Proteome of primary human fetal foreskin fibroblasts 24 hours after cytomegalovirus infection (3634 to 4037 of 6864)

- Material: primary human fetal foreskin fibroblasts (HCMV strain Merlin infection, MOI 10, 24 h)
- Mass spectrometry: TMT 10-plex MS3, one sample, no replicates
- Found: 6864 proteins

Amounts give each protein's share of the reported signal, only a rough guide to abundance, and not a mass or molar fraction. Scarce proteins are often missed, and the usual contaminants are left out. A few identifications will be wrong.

Histone acetyltransferase KAT6A (KAT6A): 58 ppm; DNA polymerase delta subunit 2 (POLD2): 58 ppm; Rho-related GTP-binding protein RhoJ (RHOJ): 58 ppm; CD59 glycoprotein (CD59): 58 ppm; Acyl-protein thioesterase 2 (LYPLA2): 58 ppm; 1-acyl-sn-glycerol-3-phosphate acyltransferase epsilon (AGPAT5): 58 ppm; Copper-transporting ATPase 1 (ATP7A): 58 ppm; Adenosine 5'-monophosphoramidase HINT2 (HINT2): 58 ppm; Coiled-coil domain-containing protein 137 (CCDC137): 58 ppm; Ribosome quality control complex subunit TCF25 (TCF25): 58 ppm; DNA mismatch repair protein Mlh1 (MLH1): 58 ppm; Adenylosuccinate synthetase isozyme 2 (ADSS2): 58 ppm; Dual specificity mitogen-activated protein kinase kinase 3 (MAP2K3): 58 ppm; Small ribosomal subunit protein uS12m (MRPS12): 58 ppm; Polypeptide N-acetylgalactosaminyltransferase 1 (GALNT1): 58 ppm; Surfeit locus protein 2 (SURF2): 58 ppm; Cytochrome c oxidase assembly protein COX19 (COX19): 58 ppm; Cytoplasmic envelopment protein 1 (UL103) from Human cytomegalovirus: 58 ppm; GPI ethanolamine phosphate transferase 2, catalytic subunit (PIGG): 58 ppm; Protein FAM177A1 (FAM177A1): 58 ppm; PCI domain-containing protein 2 (PCID2): 58 ppm; 26S proteasome non-ATPase regulatory subunit 10 (PSMD10): 58 ppm; Splicing factor, arginine/serine-rich 19 (SCAF1): 58 ppm; Putative pre-mRNA-splicing factor ATP-dependent RNA helicase DHX32 (DHX32): 58 ppm; Alpha-centractin (ACTR1A): 58 ppm; AH receptor-interacting protein (AIP): 58 ppm; ERI1 exoribonuclease 3 (ERI3): 58 ppm; Small ribosomal subunit protein mS25 (MRPS25): 58 ppm.
Sentrin-specific protease 2 (SENP2): 58 ppm; GA-binding protein subunit beta-2 (GABPB2): 58 ppm; Phosphoserine phosphatase (PSPH): 58 ppm; Kelch-like protein 7 (KLHL7): 58 ppm; tRNA (cytidine(32)/guanosine(34)-2'-O)-methyltransferase (FTSJ1): 58 ppm; Guanine nucleotide-binding protein-like 1 (GNL1): 58 ppm; Endophilin-B2 (SH3GLB2): 58 ppm; TBC1 domain family member 2B (TBC1D2B): 58 ppm; Chromatin modification-related protein MEAF6 (MEAF6): 58 ppm; Protein RER1 (RER1): 58 ppm; Glycoprotein-N-acetylgalactosamine 3-beta-galactosyltransferase 1 (C1GALT1): 58 ppm; Nuclear factor NF-kappa-B p105 subunit (NFKB1): 58 ppm; Large ribosomal subunit protein mL46 (MRPL46): 58 ppm; Long-chain fatty acid transport protein 1 (SLC27A1): 58 ppm; Telomeric repeat-binding factor 1 (TERF1): 58 ppm; Methionine aminopeptidase 2 (METAP2): 58 ppm; Beta/gamma crystallin domain-containing protein 1 (CRYBG1): 58 ppm; Bridge-like lipid transfer protein family member 3B (BLTP3B): 58 ppm; E3 ubiquitin-protein ligase RBX1 (RBX1): 57 ppm; Mitochondrial fission factor (MFF): 57 ppm; Alpha-catulin (CTNNAL1): 57 ppm; Glutaryl-CoA dehydrogenase, mitochondrial (GCDH): 57 ppm; DNA-directed RNA polymerase II subunit RPB11-a (POLR2J): 57 ppm; Periplakin (PPL): 57 ppm; Golgi apparatus membrane protein TVP23 homolog C (TVP23C): 57 ppm; Opioid growth factor receptor (OGFR): 57 ppm; Mitogen-activated protein kinase kinase kinase kinase 3 (MAP4K3): 57 ppm; Syntaxin-12 (STX12): 57 ppm.
Transcriptional coactivator YAP1 (YAP1): 57 ppm; Pseudouridylate synthase TRUB2, mitochondrial (TRUB2): 57 ppm; Nucleoside diphosphate kinase homolog 7 (NME7): 57 ppm; Serine/threonine-protein phosphatase CPPED1 (CPPED1): 57 ppm; Protein TFG (TFG): 57 ppm; Thrombospondin type-1 domain-containing protein 4 (THSD4): 57 ppm; Ribosomal protein eL22-like (RPL22L1): 57 ppm; Serine/threonine-protein kinase 38 (STK38): 57 ppm; Transcriptional adapter 3 (TADA3): 57 ppm; Zinc finger protein 280C (ZNF280C): 57 ppm; Membrane-bound acylglycerophosphatidylinositol O-acyltransferase MBOAT7 (MBOAT7): 57 ppm; Ubiquitin carboxyl-terminal hydrolase isozyme L3 (UCHL3): 57 ppm; Double-stranded RNA-specific editase 1 (ADARB1): 57 ppm; Charged multivesicular body protein 2a (CHMP2A): 57 ppm; Complement C4-B (C4B): 57 ppm; Monoacylglycerol lipase ABHD6 (ABHD6): 57 ppm; Aldo-keto reductase family 1 member C3 (AKR1C3): 57 ppm; Translation initiation factor IF-3, mitochondrial (MTIF3): 57 ppm; Membrane glycoprotein US10 (US10) from Human cytomegalovirus: 57 ppm; Fanconi anemia group I protein (FANCI): 57 ppm; Synaptophysin-like protein 1 (SYPL1): 57 ppm; Ubiquitin-conjugating enzyme E2 E2 (UBE2E2): 57 ppm; DNA excision repair protein ERCC-6 (ERCC6): 57 ppm; A-kinase anchor protein 1, mitochondrial (AKAP1): 57 ppm; Integrin beta-3 (ITGB3): 57 ppm; Glypican-1 (GPC1): 57 ppm; Bone morphogenetic protein 1 (BMP1): 57 ppm; Prefoldin subunit 2 (PFDN2): 57 ppm.
26S proteasome non-ATPase regulatory subunit 9 (PSMD9): 57 ppm; RNA ligase 1 (RLIG1): 57 ppm; Succinate dehydrogenase assembly factor 4, mitochondrial (SDHAF4): 57 ppm; Procollagen galactosyltransferase 2 (COLGALT2): 56 ppm; 3'-5' RNA helicase YTHDC2 (YTHDC2): 56 ppm; Histone deacetylase complex subunit SAP30 (SAP30): 56 ppm; Formin-like protein 3 (FMNL3): 56 ppm; Tripartite motif-containing protein 26 (TRIM26): 56 ppm; F-box only protein 38 (FBXO38): 56 ppm; Citron Rho-interacting kinase (CIT): 56 ppm; Nucleoside diphosphate kinase 3 (NME3): 56 ppm; Trinucleotide repeat-containing gene 6A protein (TNRC6A): 56 ppm; BET1 homolog (BET1): 56 ppm; Armadillo repeat-containing protein 10 (ARMC10): 56 ppm; Heat shock factor protein 1 (HSF1): 56 ppm; Agrin (AGRN): 56 ppm; Zinc transporter ZIP10 (SLC39A10): 56 ppm; Consortin (CNST): 56 ppm; ADP-ribosylation factor 4 (ARF4): 56 ppm; Exocyst complex component 6B (EXOC6B): 56 ppm; Ankyrin repeat domain-containing protein 13A (ANKRD13A): 56 ppm; Guanine nucleotide-binding protein subunit beta-4 (GNB4): 56 ppm; Histone deacetylase 3 (HDAC3): 56 ppm; SAP30-binding protein (SAP30BP): 56 ppm; Large ribosomal subunit protein mL52 (MRPL52): 56 ppm; 3'(2'),5'-bisphosphate nucleotidase 1 (BPNT1): 56 ppm; Bromodomain-containing protein 3 (BRD3): 56 ppm; Rho guanine nucleotide exchange factor 17 (ARHGEF17): 56 ppm.
Angiopoietin-related protein 4 (ANGPTL4): 55 ppm; Polyprenol dehydrogenase (DHRSX): 55 ppm; Tyrosine-protein phosphatase non-receptor type 9 (PTPN9): 55 ppm; 1-phosphatidylinositol 3-phosphate 5-kinase (PIKFYVE): 55 ppm; Nuclear factor related to kappa-B-binding protein (NFRKB): 55 ppm; Transportin-3 (TNPO3): 55 ppm; Ras-related protein Rab-27A (RAB27A): 55 ppm; G protein-regulated inducer of neurite outgrowth 1 (GPRIN1): 55 ppm; Gamma-taxilin (TXLNG): 55 ppm; DNA-directed RNA polymerase I subunit RPA2 (POLR1B): 55 ppm; Membrane glycoprotein US9 (US9) from Human cytomegalovirus: 55 ppm; Ubiquitin carboxyl-terminal hydrolase 13 (USP13): 55 ppm; Probable ATP-dependent RNA helicase DDX52 (DDX52): 55 ppm; Syntaxin-2 (STX2): 55 ppm; Nuclear respiratory factor 1 (NRF1): 55 ppm; Poly [ADP-ribose] polymerase 2 (PARP2): 55 ppm; Heparan sulfate 2-O-sulfotransferase 1 (HS2ST1): 55 ppm; Cyclin-T2 (CCNT2): 55 ppm; Palmitoyltransferase ZDHHC13 (ZDHHC13): 55 ppm; Rho guanine nucleotide exchange factor 12 (ARHGEF12): 55 ppm; Glycylpeptide N-tetradecanoyltransferase 2 (NMT2): 55 ppm; Translation initiation factor eIF2B subunit delta (EIF2B4): 55 ppm; Deoxycytidylate deaminase (DCTD): 55 ppm; BRCA2 and CDKN1A-interacting protein (BCCIP): 55 ppm; Protein kinase C and casein kinase substrate in neurons protein 3 (PACSIN3): 55 ppm; FAD synthase (FLAD1): 55 ppm; Sodium-coupled neutral amino acid symporter 1 (SLC38A1): 55 ppm; Serine/threonine-protein kinase TAO2 (TAOK2): 55 ppm.
Selenide, water dikinase 1 (SEPHS1): 55 ppm; RAB6-interacting golgin (GORAB): 55 ppm; Cytochrome b5 (CYB5A): 55 ppm; Zinc finger and BTB domain-containing protein 11 (ZBTB11): 55 ppm; Membrane glycoprotein US8 (US8) from Human cytomegalovirus: 55 ppm; Ribosome production factor 1 (RPF1): 55 ppm; DISP complex protein LRCH3 (LRCH3): 55 ppm; Malonyl-CoA decarboxylase, mitochondrial (MLYCD): 55 ppm; Succinate dehydrogenase cytochrome b560 subunit, mitochondrial (SDHC): 55 ppm; Ras-related protein Rab-43 (RAB43): 55 ppm; FLYWCH family member 2 (FLYWCH2): 55 ppm; DNA-directed RNA polymerase III subunit RPC5 (POLR3E): 54 ppm; Enhancer of mRNA-decapping protein 3 (EDC3): 54 ppm; Bromodomain-containing protein 1 (BRD1): 54 ppm; Adenylate kinase 4, mitochondrial (AK4): 54 ppm; Protein MIX23 (MIX23): 54 ppm; Thioredoxin-related transmembrane protein 2 (TMX2): 54 ppm; Sodium-coupled neutral amino acid symporter 2 (SLC38A2): 54 ppm; Rho family-interacting cell polarization regulator 1 (RIPOR1): 54 ppm; NAD(P)H oxidoreductase RTN4IP1, mitochondrial (RTN4IP1): 54 ppm; Epididymis-specific alpha-mannosidase (MAN2B2): 54 ppm; Coiled-coil domain-containing protein 186 (CCDC186): 54 ppm; Cingulin (CGN): 54 ppm; Homeobox protein Meis2 (MEIS2): 54 ppm; Disheveled-associated activator of morphogenesis 1 (DAAM1): 54 ppm; NAD(P)H-hydrate epimerase (NAXE): 54 ppm; Beta-1-syntrophin (SNTB1): 54 ppm; Serine/threonine-protein kinase 4 (STK4): 54 ppm.
Ubiquitin-conjugating enzyme E2 G2 (UBE2G2): 54 ppm; Regulatory-associated protein of mTOR (RPTOR): 54 ppm; Ribosomal protein S6 kinase alpha-6 (RPS6KA6): 54 ppm; Vacuolar protein-sorting-associated protein 25 (VPS25): 54 ppm; E3 ubiquitin-protein ligase UBR2 (UBR2): 54 ppm; Probable helicase with zinc finger domain (HELZ): 54 ppm; Syntaxin-18 (STX18): 53 ppm; Urokinase plasminogen activator surface receptor (PLAUR): 53 ppm; PRKR-interacting protein 1 (PRKRIP1): 53 ppm; Synapse-associated protein 1 (SYAP1): 53 ppm; Retinal dehydrogenase 2 (ALDH1A2): 53 ppm; Collagen alpha-1(IV) chain (COL4A1): 53 ppm; Sepiapterin reductase (SPR): 53 ppm; Vesicle transport through interaction with t-SNAREs homolog 1B (VTI1B): 53 ppm; Surfeit locus protein 1 (SURF1): 53 ppm; 2-hydroxyacyl-CoA lyase 1 (HACL1): 53 ppm; DNA replication complex GINS protein SLD5 (GINS4): 53 ppm; Phospholipid-transporting ATPase IF (ATP11B): 53 ppm; E3 ubiquitin-protein transferase MAEA (MAEA): 53 ppm; Dixin (DIXDC1): 53 ppm; Leucine-rich repeat-containing protein 41 (LRRC41): 53 ppm; PHD and RING finger domain-containing protein 1 (PHRF1): 53 ppm; MORC family CW-type zinc finger protein 3 (MORC3): 53 ppm; Probable ATP-dependent RNA helicase DDX60 (DDX60): 53 ppm; Mediator of RNA polymerase II transcription subunit 10 (MED10): 53 ppm; Maspardin (SPG21): 53 ppm; Stromal cell-derived factor 2 (SDF2): 53 ppm; Nuclear factor of activated T-cells 5 (NFAT5): 53 ppm.
Inositol 1,4,5-triphosphate receptor associated 1 (IRAG1): 53 ppm; Very long chain fatty acid elongase 4 (ELOVL4): 53 ppm; ADP-ribosylation factor GTPase-activating protein 3 (ARFGAP3): 53 ppm; Endoribonuclease YbeY (YBEY): 53 ppm; STING ER exit protein (STEEP1): 53 ppm; Lysine-specific demethylase 4A (KDM4A): 53 ppm; 1-acyl-sn-glycerol-3-phosphate acyltransferase alpha (AGPAT1): 53 ppm; Tapasin (TAPBP): 53 ppm; Active breakpoint cluster region-related protein (ABR): 53 ppm; Double-stranded RNA-binding protein Staufen homolog 2 (STAU2): 53 ppm; Probable ATP-dependent RNA helicase DDX28 (DDX28): 53 ppm; Protocadherin Fat 3 (FAT3): 53 ppm; Palmitoyl-protein thioesterase 1 (PPT1): 53 ppm; SUN domain-containing ossification factor (SUCO): 52 ppm; Xyloside xylosyltransferase 1 (XXYLT1): 52 ppm; Phosphoribosyltransferase domain-containing protein 1 (PRTFDC1): 52 ppm; Transcription factor JunB (JUNB): 52 ppm; Thiopurine S-methyltransferase (TPMT): 52 ppm; DENN domain-containing protein 10 (DENND10): 52 ppm; Dihydroorotate dehydrogenase (quinone), mitochondrial (DHODH): 52 ppm; TATA box-binding protein-like 2 (TBPL2): 52 ppm; Bis(monoacylglycero)phosphate synthase CLN5 (CLN5): 52 ppm; tRNA-splicing endonuclease subunit Sen34 (TSEN34): 52 ppm; DENN domain-containing protein 4C (DENND4C): 52 ppm; Cleavage stimulation factor subunit 2 (CSTF2): 52 ppm; Heme-binding protein 1 (HEBP1): 52 ppm; Zinc finger protein 687 (ZNF687): 52 ppm; Histone acetyltransferase KAT8 (KAT8): 52 ppm.
Tumor necrosis factor receptor superfamily member 6 (FAS): 52 ppm; Ceramide synthase 6 (CERS6): 52 ppm; Cytoplasmic dynein 1 intermediate chain 2 (DYNC1I2): 52 ppm; Ubiquitin-conjugating enzyme E2 H (UBE2H): 52 ppm; Nectin-2 (NECTIN2): 52 ppm; Small ribosomal subunit protein bS16m (MRPS16): 52 ppm; Gem-associated protein 8 (GEMIN8): 52 ppm; Tryptophan--tRNA ligase, mitochondrial (WARS2): 52 ppm; Plexin-D1 (PLXND1): 52 ppm; Ubiquitin-conjugating enzyme E2 G1 (UBE2G1): 52 ppm; Transcription termination factor 4, mitochondrial (MTERF4): 52 ppm; Unconventional myosin-XIX (MYO19): 52 ppm; Sterol regulatory element-binding protein cleavage-activating protein (SCAP): 52 ppm; Lysosome-associated membrane glycoprotein 2 (LAMP2): 52 ppm; Cathepsin L2 (CTSV): 52 ppm; NGFI-A-binding protein 1 (NAB1): 51 ppm; 5'-nucleotidase domain-containing protein 1 (NT5DC1): 51 ppm; Transcriptional enhancer factor TEF-5 (TEAD3): 51 ppm; Lethal(2) giant larvae protein homolog 1 (LLGL1): 51 ppm; CD99 antigen-like protein 2 (CD99L2): 51 ppm; Histone PARylation factor 1 (HPF1): 51 ppm; Breakpoint cluster region protein (BCR): 51 ppm; Bridging integrator 3 (BIN3): 51 ppm; General transcription factor IIH subunit 2-like protein (GTF2H2C): 51 ppm; Methylglutaconyl-CoA hydratase, mitochondrial (AUH): 51 ppm; Drebrin-like protein (DBNL): 51 ppm; Protein FAM32A (FAM32A): 51 ppm; Ras-related protein Rab-27B (RAB27B): 51 ppm.
DDRGK domain-containing protein 1 (DDRGK1): 51 ppm; Deoxyguanosine kinase, mitochondrial (DGUOK): 51 ppm; Ras-responsive element-binding protein 1 (RREB1): 51 ppm; Protein CMSS1 (CMSS1): 51 ppm; Ribonucleoprotein PTB-binding 1 (RAVER1): 51 ppm; Low-density lipoprotein receptor (LDLR): 51 ppm; SH3 domain-binding protein 4 (SH3BP4): 51 ppm; NADH dehydrogenase [ubiquinone] 1 alpha subcomplex assembly factor 4 (NDUFAF4): 51 ppm; Zinc finger FYVE domain-containing protein 1 (ZFYVE1): 51 ppm; GTP-binding protein 1 (GTPBP1): 51 ppm; Antigen peptide transporter 1 (TAP1): 51 ppm; Chromatin-remodeling ATPase INO80 (INO80): 51 ppm; Complement component 1 Q subcomponent-binding protein, mitochondrial (C1QBP): 51 ppm; C2 domain-containing protein 5 (C2CD5): 51 ppm; Decorin (DCN): 51 ppm; Dystrophin (DMD): 51 ppm; Mitochondrial potassium channel ATP-binding subunit (ABCB8): 51 ppm; Testin (TES): 51 ppm; Egl nine homolog 1 (EGLN1): 51 ppm; UV excision repair protein RAD23 homolog A (RAD23A): 51 ppm; Glutathione S-transferase 3, mitochondrial (MGST3): 51 ppm; ADP-ribosylation factor 5 (ARF5): 51 ppm; Protein SPT2 homolog (SPTY2D1): 51 ppm; BRO1 domain-containing protein BROX (BROX): 50 ppm; tRNA (34-2'-O)-methyltransferase regulator WDR6 (WDR6): 50 ppm; Lipase maturation factor 2 (LMF2): 50 ppm; Serine/threonine-protein kinase 35 (STK35): 50 ppm; CDGSH iron-sulfur domain-containing protein 3, mitochondrial (CISD3): 50 ppm.
Acireductone dioxygenase (ADI1): 50 ppm; Coiled-coil domain-containing protein 9 (CCDC9): 50 ppm; Vacuolar fusion protein CCZ1 homolog B (CCZ1B): 50 ppm; FGFR1 oncogene partner 2 (FGFR1OP2): 50 ppm; E3 ubiquitin-protein ligase RNF113A (RNF113A): 50 ppm; Ubiquitin-conjugating enzyme E2 R1 (CDC34): 50 ppm; Ubiquitin-conjugating enzyme E2 variant 2 (UBE2V2): 50 ppm; Envelope glycoprotein UL130 (UL130) from Human cytomegalovirus: 50 ppm; MAP7 domain-containing protein 1 (MAP7D1): 50 ppm; Tetratricopeptide repeat protein 4 (TTC4): 50 ppm; Mitochondrial ubiquitin ligase activator of NFKB 1 (MUL1): 50 ppm; Cyclin-dependent kinase 8 (CDK8): 50 ppm; Nuclear receptor coactivator 3 (NCOA3): 50 ppm; Heme-binding protein 2 (HEBP2): 50 ppm; Small nuclear ribonucleoprotein Sm D1 (SNRPD1): 50 ppm; RNA-binding protein 45 (RBM45): 50 ppm; Kinesin-like protein KIF2C (KIF2C): 50 ppm; CUB domain-containing protein 1 (CDCP1): 50 ppm; ATP synthase mitochondrial F1 complex assembly factor 1 (ATPAF1): 50 ppm; Retinoic acid-induced protein 1 (RAI1): 50 ppm; NLR family member X1 (NLRX1): 50 ppm; GPALPP motifs-containing protein 1 (GPALPP1): 50 ppm; Protein TRS1 (TRS1) from Human cytomegalovirus: 50 ppm; Death-associated protein kinase 1 (DAPK1): 50 ppm; Lethal(3)malignant brain tumor-like protein 3 (L3MBTL3): 50 ppm; Large ribosomal subunit protein mL43 (MRPL43): 50 ppm; Origin recognition complex subunit 5 (ORC5): 50 ppm; Lysosomal phospholipase A and acyltransferase (PLA2G15): 50 ppm.
Calcium uptake protein 2, mitochondrial (MICU2): 50 ppm; Zinc finger protein 346 (ZNF346): 50 ppm; ER lumen protein-retaining receptor 3 (KDELR3): 50 ppm; Vacuolar protein sorting-associated protein 4A (VPS4A): 49 ppm; BSD domain-containing protein 1 (BSDC1): 49 ppm; High affinity cationic amino acid transporter 1 (SLC7A1): 49 ppm; F-box only protein 7 (FBXO7): 49 ppm; Collagen alpha-1(III) chain (COL3A1): 49 ppm; Protein Njmu-R1 (C17orf75): 49 ppm; Mitochondrial chaperone BCS1 (BCS1L): 49 ppm; Cullin-associated NEDD8-dissociated protein 2 (CAND2): 49 ppm; Sphingomyelin synthase-related protein 1 (SAMD8): 49 ppm; ADP-ribosylation factor-like protein 3 (ARL3): 49 ppm; Transcription termination factor 3, mitochondrial (MTERF3): 49 ppm; Probable tRNA(His) guanylyltransferase (THG1L): 49 ppm; Ubiquitin-protein ligase E3C (UBE3C): 49 ppm; Cell division cycle-associated protein 2 (CDCA2): 49 ppm; Heat shock 70 kDa protein 4L (HSPA4L): 49 ppm; UBX domain-containing protein 1 (UBXN1): 49 ppm; Coronin-2B (CORO2B): 49 ppm; Protein disulfide isomerase CRELD2 (CRELD2): 49 ppm; Serine/threonine-protein kinase TBK1 (TBK1): 49 ppm; TBC1 domain family member 4 (TBC1D4): 49 ppm; Liver carboxylesterase 1 (CES1): 49 ppm; DnaJ homolog subfamily C member 17 (DNAJC17): 49 ppm; Ras-related protein Rab-5A (RAB5A): 49 ppm; Protein phosphatase EYA3 (EYA3): 49 ppm; cAMP-dependent protein kinase catalytic subunit beta (PRKACB): 49 ppm.
Mitochondrial import inner membrane translocase subunit Tim8 B (TIMM8B): 49 ppm; Trimethyllysine dioxygenase, mitochondrial (TMLHE): 49 ppm; Zinc finger protein with KRAB and SCAN domains 1 (ZKSCAN1): 49 ppm; Beta-centractin (ACTR1B): 49 ppm; Cordon-bleu protein-like 1 (COBLL1): 48 ppm; Prostacyclin synthase (PTGIS): 48 ppm; Spermine synthase (SMS): 48 ppm; Zinc finger protein 532 (ZNF532): 48 ppm; Kinesin-like protein KIF20B (KIF20B): 48 ppm; NAD-capped RNA hydrolase NUDT12 (NUDT12): 48 ppm; Semaphorin-3C (SEMA3C): 48 ppm; Integrator complex subunit 10 (INTS10): 48 ppm; Fatty acid-binding protein, heart (FABP3): 48 ppm; Transducin-like enhancer protein 3 (TLE3): 48 ppm; Jupiter microtubule associated homolog 2 (JPT2): 48 ppm; AP-2 complex subunit sigma (AP2S1): 48 ppm; Protein phosphatase 1A (PPM1A): 48 ppm; Beta-arrestin-1 (ARRB1): 48 ppm; E3 ubiquitin-protein ligase RNF167 (RNF167): 48 ppm; Tyrosine-protein kinase receptor UFO (AXL): 48 ppm; Presenilin-associated rhomboid-like protein, mitochondrial (PARL): 48 ppm; Mitochondrial nucleoid-associated protein 1 (MTNAP1): 48 ppm; Mediator of RNA polymerase II transcription subunit 28 (MED28): 48 ppm; All trans-polyprenyl-diphosphate synthase PDSS2 (PDSS2): 48 ppm; RNA-binding protein with serine-rich domain 1 (RNPS1): 48 ppm; ATP synthase subunit epsilon-like protein, mitochondrial (ATP5F1EP2): 48 ppm; Gamma-adducin (ADD3): 48 ppm; CDK2-associated and cullin domain-containing protein 1 (CACUL1): 48 ppm.
Peroxisomal carnitine O-octanoyltransferase (CROT): 48 ppm; Mitochondrial thiamine pyrophosphate carrier (SLC25A19): 48 ppm; V-type proton ATPase subunit F (ATP6V1F): 48 ppm; Myomegalin (PDE4DIP): 48 ppm; Uncharacterized protein UL13 (UL13) from Human cytomegalovirus: 48 ppm; Gamma-aminobutyric acid receptor-associated protein-like 1 (GABARAPL1): 48 ppm; Myosin light chain 6B (MYL6B): 48 ppm; Tetratricopeptide repeat protein 5 (TTC5): 48 ppm; Activating transcription factor 7-interacting protein 1 (ATF7IP): 48 ppm; Coatomer subunit zeta-1 (COPZ1): 48 ppm; Ribosomal RNA processing protein 36 homolog (RRP36): 48 ppm; CLK4-associating serine/arginine rich protein (CLASRP): 48 ppm; Monoglyceride lipase (MGLL): 47 ppm; Coagulation factor XIII A chain (F13A1): 47 ppm; Regulation of nuclear pre-mRNA domain-containing protein 1B (RPRD1B): 47 ppm; Zinc finger protein 280D (ZNF280D): 47 ppm; G protein pathway suppressor 2 (GPS2): 47 ppm; PRKC apoptosis WT1 regulator protein (PAWR): 47 ppm; Large ribosomal subunit protein bL32m (MRPL32): 47 ppm; Methyl-CpG-binding domain protein 1 (MBD1): 47 ppm; Induced myeloid leukemia cell differentiation protein Mcl-1 (MCL1): 47 ppm; G patch domain-containing protein 1 (GPATCH1): 47 ppm; Protein capicua homolog (CIC): 47 ppm; sn-1-specific diacylglycerol lipase ABHD11 (ABHD11): 47 ppm; MICAL-like protein 2 (MICALL2): 47 ppm; Osteopetrosis-associated transmembrane protein 1 (OSTM1): 47 ppm; Ubiquilin-4 (UBQLN4): 47 ppm; Syntenin-1 (SDCBP): 47 ppm.
Protein kinase C beta type (PRKCB): 47 ppm; High mobility group protein 20A (HMG20A): 47 ppm; E3 ubiquitin-protein ligase SMURF1 (SMURF1): 47 ppm; Disks large homolog 2 (DLG2): 47 ppm; Glutamyl-tRNA(Gln) amidotransferase subunit C, mitochondrial (GATC): 47 ppm; Vacuolar-sorting protein SNF8 (SNF8): 47 ppm; Protein TASOR 2 (TASOR2): 47 ppm; Mitogen-activated protein kinase 8 (MAPK8): 47 ppm; Nucleolar pre-ribosomal-associated protein 1 (URB1): 47 ppm; PITH domain-containing protein 1 (PITHD1): 47 ppm; Next to BRCA1 gene 1 protein (NBR1): 47 ppm; Ribonuclease H2 subunit A (RNASEH2A): 47 ppm.